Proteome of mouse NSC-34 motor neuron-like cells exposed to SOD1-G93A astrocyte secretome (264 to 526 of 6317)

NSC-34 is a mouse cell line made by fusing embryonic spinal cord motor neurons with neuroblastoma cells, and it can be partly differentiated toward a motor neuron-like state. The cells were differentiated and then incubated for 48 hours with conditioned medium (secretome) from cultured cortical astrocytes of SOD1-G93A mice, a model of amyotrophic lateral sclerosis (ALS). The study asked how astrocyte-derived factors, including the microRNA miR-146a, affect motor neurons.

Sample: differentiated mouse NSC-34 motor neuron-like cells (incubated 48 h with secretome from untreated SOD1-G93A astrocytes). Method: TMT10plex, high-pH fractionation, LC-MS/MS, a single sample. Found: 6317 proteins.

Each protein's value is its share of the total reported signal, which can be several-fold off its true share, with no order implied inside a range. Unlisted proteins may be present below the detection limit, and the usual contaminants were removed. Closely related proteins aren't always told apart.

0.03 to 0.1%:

| gene | protein name |
| --- | --- |
| Abcd3 | ATP-binding cassette sub-family D member 3 |
| Abcf1 | ATP-binding cassette sub-family F member 1 |
| Abcf2 | ATP-binding cassette sub-family F member 2 |
| Acaca | Acetyl-CoA carboxylase 1 |
| Acad9 | Complex I assembly factor ACAD9, mitochondrial |
| Acat1 | Acetyl-CoA acetyltransferase, mitochondrial |
| ACIN1 | Apoptotic chromatin condensation inducer in the nucleus |
| Acot7 | Cytosolic acyl coenzyme A thioester hydrolase |
| ACSL5 | Acyl-CoA synthetase long-chain family member 5, isoform CRA_b |
| ACTL6A | Actin-like 6A, isoform CRA_a |
| ACTN4 | Alpha-actinin-4 |
| Afdn | Afadin |
| Afg3l2 | Mitochondrial inner membrane m-AAA protease component AFG3L2 |
| Ahcy | Adenosylhomocysteinase |
| Ahsa1 | Activator of 90 kDa heat shock protein ATPase homolog 1 |
| Ak2 | Adenylate kinase 2, mitochondrial |
| Akap12 | A-kinase anchor protein 12 |
| Aldh9a1 | 4-trimethylaminobutyraldehyde dehydrogenase |
| ALDOA | Fructose-bisphosphate aldolase |
| ANKRD17 | Ankyrin repeat domain-containing protein 17 |
| Anxa5 | Annexin A5 |
| Ap1g1 | AP-1 complex subunit gamma-1 |
| Ap2m1 | AP-2 complex subunit mu |
| Aqr | RNA helicase aquarius |
| Arcn1 | Coatomer subunit delta |
| Arhgdia | Rho GDP-dissociation inhibitor 1 |
| ARHGEF2 | Rho guanine nucleotide exchange factor 2 |
| As3mt | Arsenite methyltransferase |
| Atad3a | ATPase family AAA domain-containing protein 3A |
| ATP2A2 | Calcium-transporting ATPase |
| Atp6v1a | V-type proton ATPase catalytic subunit A |
| Atp6v1b2 | V-type proton ATPase subunit B, brain isoform |
| Atp6v1c1 | V-type proton ATPase subunit C 1 |
| Atp6v1e1 | V-type proton ATPase subunit E 1 |
| Atxn10 | Ataxin-10 |
| BCAP29 | B-cell receptor-associated protein 29 |
| Birc6 | Dual E2 ubiquitin-conjugating enzyme/E3 ubiquitin-protein ligase BIRC6 |
| BUB3 | Mitotic checkpoint protein BUB3 |
| BZW1 | Basic leucine zipper and W2 domain-containing protein 1 |
| Cacybp | Calcyclin-binding protein |
| Capzb | F-actin-capping protein subunit beta |
| Cbx5 | Chromobox protein homolog 5 |
| Ccar1 | Cell division cycle and apoptosis regulator protein 1 |
| Cdc37 | Hsp90 co-chaperone Cdc37 |
| Cebpz | CCAAT/enhancer-binding protein zeta |
| Colgalt1 | Procollagen galactosyltransferase 1 |
| Copb1 | Coatomer subunit beta |
| COX4I1 | Cytochrome c oxidase subunit 4 isoform 1, mitochondrial |
| Ctr9 | RNA polymerase-associated protein CTR9 homolog |
| Cul1 | Cullin-1 |
| Cul2 | Cullin-2 |
| Cul3 | Cullin-3 |
| Cul5 | Cullin-5 |
| Cyb5r3 | NADH-cytochrome b5 reductase 3 |
| DBN1 | Drebrin |
| DCTN1 | Dynactin subunit 1 |
| DDX18 | ATP-dependent RNA helicase DDX18 |
| DDX23 | MCG18410, isoform CRA_a |
| Ddx39b | Spliceosome RNA helicase Ddx39b |
| Ddx46 | Probable ATP-dependent RNA helicase DDX46 |
| Dhx15 | ATP-dependent RNA helicase DHX15 |
| DHX30 | Putative ATP-dependent RNA helicase DHX30 |
| Dkc1 | H/ACA ribonucleoprotein complex subunit DKC1 |
| Dnajc11 | DnaJ homolog subfamily C member 11 |
| Dnajc13 | DnaJ heat shock protein family (Hsp40) member C13 |
| Dnm1l | Dynamin-1-like protein |
| Echs1 | Enoyl-CoA hydratase, mitochondrial |
| Eef1b | Elongation factor 1-beta |
| EFTUD2 | 116 kDa U5 small nuclear ribonucleoprotein component |
| Eif2s1 | Eukaryotic translation initiation factor 2 subunit 1 |
| Eif3e | Eukaryotic translation initiation factor 3 subunit E |
| EIF3H | Eukaryotic translation initiation factor 3 subunit H |
| Eif3l | Eukaryotic translation initiation factor 3 subunit L |
| Eif4b | Eukaryotic translation initiation factor 4B |
| EIF4G2 | Eukaryotic translation initiation factor 4 gamma 2 |
| Emb | Embigin |
| Emc1 | ER membrane protein complex subunit 1 |
| Ermp1 | Endoplasmic reticulum metallopeptidase 1 |
| Ero1a | ERO1-like protein alpha |
| Fh | Fumarate hydratase, mitochondrial |
| FKBP5 | FK506 binding protein 5 |
| Fkbp8 | Peptidyl-prolyl cis-trans isomerase FKBP8 |
| Fscn1 | Fascin |
| Fus | RNA-binding protein FUS |
| FXR1 | Fragile X mental retardation syndrome-related protein 1 |
| GEMIN5 | Gem-associated protein 5 |
| Gls | Glutaminase kidney isoform, mitochondrial |
| GM364 | Transmembrane 9 superfamily member |
| GMPS | GMP synthase [glutamine-hydrolyzing] |
| Gnl3 | Guanine nucleotide-binding protein-like 3 |
| GTF2I | General transcription factor II-I |
| Gtpbp4 | GTP-binding protein 4 |
| H1-1 | Histone H1.1 |
| H1-5 | Histone H1.5 |
| Hars1 | Histidine--tRNA ligase, cytoplasmic |
| Hbs1l | HBS1-like protein |
| Hdgf | Hepatoma-derived growth factor |
| HECTD1 | E3 ubiquitin-protein ligase HECTD1 |
| Herc2 | E3 ubiquitin-protein ligase HERC2 |
| HK1 | Hexokinase 1, isoform CRA_f |
| HMGB1 | High mobility group protein B1 |
| Hnrnpa0 | Heterogeneous nuclear ribonucleoprotein A0 |
| Hnrnpf | Heterogeneous nuclear ribonucleoprotein F |
| Hnrnpm | Heterogeneous nuclear ribonucleoprotein M |
| Hspa4l | Heat shock 70 kDa protein 4L |
| Hsph1 | Heat shock protein 105 kDa |
| Idh2 | Isocitrate dehydrogenase [NADP], mitochondrial |
| Ilf3 | Interleukin enhancer-binding factor 3 |
| Ina | Alpha-internexin |
| Ipo4 | Importin-4 |
| Ipo5 | Importin-5 |
| Ipo7 | Importin-7 |
| Iqgap1 | Ras GTPase-activating-like protein IQGAP1 |
| Itgb1 | Integrin beta-1 |
| KDM1A | Lysine-specific histone demethylase 1A |
| Khdrbs1 | KH domain-containing, RNA-binding, signal transduction-associated protein 1 |
| Kif11 | Kinesin-like protein KIF11 |
| Kif5b | Kinesin-1 heavy chain |
| KTN1 | Kinectin |
| Larp1 | La-related protein 1 |
| Lgals1 | Galectin-1 |
| Lman1 | Protein ERGIC-53 |
| Lmnb1 | Lamin-B1 |
| LRP1 | Low density lipoprotein receptor-related protein 1 |
| LRRC47 | Leucine rich repeat containing 47 |
| Luc7l3 | Luc7-like protein 3 |
| Magea13 | MAGE family member A13 |
| Mat2a | S-adenosylmethionine synthase isoform type-2 |
| MATR3 | Matrin 3 |
| MCM7 | DNA helicase |
| Metap2 | Methionine aminopeptidase 2 |
| Mon2 | Protein MON2 homolog |
| Mta2 | Metastasis-associated protein MTA2 |
| Mthfd1 | C-1-tetrahydrofolate synthase, cytoplasmic |
| Mtor | Serine/threonine-protein kinase mTOR |
| Nat10 | RNA cytidine acetyltransferase |
| NBAS | Protein Nbas |
| NCAPD2 | Condensin complex subunit 1 |
| NCKAP1 | Nck-associated protein 1 |
| Ndufs1 | NADH-ubiquinone oxidoreductase 75 kDa subunit, mitochondrial |
| Niban1 | Protein Niban 1 |
| Nlrp4c | NACHT, LRR and PYD domains-containing protein 4C |
| Nnt | NAD(P) transhydrogenase, mitochondrial |
| Nomo1 | BOS complex subunit NOMO1 |
| Npepps | Puromycin-sensitive aminopeptidase |
| NPM1 | Nucleophosmin |
| Nsf | Vesicle-fusing ATPase |
| Nup133 | Nuclear pore complex protein Nup133 |
| Nup155 | Nuclear pore complex protein Nup155 |
| NUP210 | Nuclear pore membrane glycoprotein 210 |
| Ogdh | 2-oxoglutarate dehydrogenase complex component E1 |
| Opa1 | Dynamin-like GTPase OPA1, mitochondrial |
| Osbp | Oxysterol-binding protein 1 |
| Paics | Bifunctional phosphoribosylaminoimidazole carboxylase/phosphoribosylaminoimidazole succinocarboxamide synthetase |
| PBRM1 | Protein polybromo-1 |
| PCK2 | Phosphoenolpyruvate carboxykinase |
| PCMT1 | Protein-L-isoaspartate O-methyltransferase |
| Pdcd6ip | Programmed cell death 6-interacting protein |
| PDS5A | Sister chromatid cohesion protein PDS5 homolog A |
| PDS5B | Sister chromatid cohesion protein PDS5 homolog B |
| Pdxp | Chronophin |
| Pfas | Phosphoribosylformylglycinamidine synthase |
| Pgam1 | Phosphoglycerate mutase |
| Plod3 | Multifunctional procollagen lysine hydroxylase and glycosyltransferase LH3 |
| Pmpca | Mitochondrial-processing peptidase subunit alpha |
| Pnpt1 | Polyribonucleotide nucleotidyltransferase 1, mitochondrial |
| POLR2A | DNA-directed RNA polymerase subunit |
| Polr2b | DNA-directed RNA polymerase II subunit RPB2 |
| Ppat | Amidophosphoribosyltransferase |
| Ppib | Peptidyl-prolyl cis-trans isomerase B |
| Ppm1g | Protein phosphatase 1G |
| Ppp5c | Serine/threonine-protein phosphatase 5 |
| Prdx1 | Peroxiredoxin-1 |
| Prdx2 | Peroxiredoxin-2 |
| Prkar1a | cAMP-dependent protein kinase type I-alpha regulatory subunit |
| Prkcsh | Glucosidase 2 subunit beta |
| Prmt1 | Protein arginine N-methyltransferase 1 |
| PRMT5 | Protein arginine N-methyltransferase 5 |
| Prpf6 | Pre-mRNA-processing factor 6 |
| Psip1 | PC4 and SFRS1-interacting protein |
| PSMA1 | Proteasome subunit alpha type |
| Psma3 | Proteasome subunit alpha type-3 |
| Psma4 | Proteasome subunit alpha type-4 |
| Psma6 | Proteasome subunit alpha type-6 |
| PSMA7 | Proteasome subunit alpha type |
| Psmc1 | 26S proteasome regulatory subunit 4 |
| Psmc2 | 26S proteasome regulatory subunit 7 |
| Psmc5 | 26S proteasome regulatory subunit 8 |
| Psmc6 | 26S proteasome regulatory subunit 10B |
| Psmd12 | 26S proteasome non-ATPase regulatory subunit 12 |
| PSMD13 | 26S proteasome non-ATPase regulatory subunit 13 |
| Psmd6 | 26S proteasome non-ATPase regulatory subunit 6 |
| Qars1 | Glutamine--tRNA ligase |
| Qsox2 | Sulfhydryl oxidase 2 |
| RAB39B | RAB39B, member RAS oncogene family |
| Rab7a | Ras-related protein Rab-7a |
| Rack1 | Small ribosomal subunit protein RACK1 |
| Ranbp1 | Ran-specific GTPase-activating protein |
| Rdx | Radixin |
| Rfc5 | Replication factor C subunit 5 |
| ROCK2 | Rho-associated protein kinase |
| RPA1 | Replication protein A 70 kDa DNA-binding subunit |
| RPL10 | 60S ribosomal protein L10 |
| Rpl13 | Large ribosomal subunit protein eL13 |
| Rpl18 | Large ribosomal subunit protein eL18 |
| RPL19 | Ribosomal protein L19 |
| Rpl24 | Large ribosomal subunit protein eL24 |
| Rpl7 | Large ribosomal subunit protein uL30 |
| Rpl7a | Large ribosomal subunit protein eL8 |
| Rpn1 | Dolichyl-diphosphooligosaccharide--protein glycosyltransferase subunit 1 |
| Rps19 | Small ribosomal subunit protein eS19 |
| Rps6 | Small ribosomal subunit protein eS6 |
| RRBP1 | Ribosome-binding protein 1 |
| RRP12 | RRP12-like protein |
| Rtcb | RNA-splicing ligase RtcB homolog |
| Sap18b | Histone deacetylase complex subunit SAP18 |
| Sart3 | Spliceosome associated factor 3, U4/U6 recycling protein |
| Scarb2 | Lysosome membrane protein 2 |
| Sdha | Succinate dehydrogenase [ubiquinone] flavoprotein subunit, mitochondrial |
| Sec31a | Protein transport protein Sec31A |
| Sec63 | Translocation protein SEC63 homolog |
| SF3B1 | Splicing factor 3B subunit 1 |
| Slc25a12 | Electrogenic aspartate/glutamate antiporter SLC25A12, mitochondrial |
| SLC25A3 | MCG10343, isoform CRA_b |
| Slc25a5 | ADP/ATP translocase 2 |
| Slc3a2 | Amino acid transporter heavy chain SLC3A2 |
| Slk | STE20-like serine/threonine-protein kinase |
| SPCS2 | Signal peptidase complex subunit 2 |
| Srm | Spermidine synthase |
| SRP72 | Signal recognition particle subunit SRP72 |
| Srrt | Serrate RNA effector molecule homolog |
| SRSF1 | Serine/arginine-rich-splicing factor 1 |
| Srsf2 | Serine/arginine-rich splicing factor 2 |
| Srsf3 | Serine/arginine-rich splicing factor 3 |
| Srsf6 | Serine/arginine-rich splicing factor 6 |
| Srsf7 | Serine/arginine-rich splicing factor 7 |
| Stub1 | E3 ubiquitin-protein ligase CHIP |
| Sub1 | Activated RNA polymerase II transcriptional coactivator p15 |
| Supt5h | Transcription elongation factor SPT5 |
| Supt6h | Transcription elongation factor SPT6 |
| TARDBP | MCG16669, isoform CRA_b |
| Tars2 | Threonine--tRNA ligase, mitochondrial |
| Timm50 | Mitochondrial import inner membrane translocase subunit TIM50 |
| Tmpo | Lamina-associated polypeptide 2, isoforms beta/delta/epsilon/gamma |
| Tsfm | Elongation factor Ts, mitochondrial |
| Txnrd1 | Thioredoxin reductase 1, cytoplasmic |
| Uba2 | SUMO-activating enzyme subunit 2 |
| UBR5 | E3 ubiquitin-protein ligase UBR5 |
| UBTF | Nucleolar transcription factor 1 |
| Unc45a | Protein unc-45 homolog A |
| Usp14 | Ubiquitin carboxyl-terminal hydrolase 14 |
| Usp47 | Ubiquitin carboxyl-terminal hydrolase 47 |
| USP7 | Ubiquitin carboxyl-terminal hydrolase 7 |
| Utp15 | U3 small nucleolar RNA-associated protein 15 homolog |
| UTRN | Protein Utrn |
| Vps13c | Intermembrane lipid transfer protein VPS13C |
| VPS35 | Vacuolar protein sorting 35, isoform CRA_a |
| Vwa8 | von Willebrand factor A domain-containing protein 8 |
| Wars1 | Tryptophan--tRNA ligase, cytoplasmic |
| XPNPEP1 | X-prolyl aminopeptidase (Aminopeptidase P) 1, soluble, isoform CRA_b |
| Xpo5 | Exportin-5 |
| Xpot | Exportin-T |
| Ywhae | 14-3-3 protein epsilon |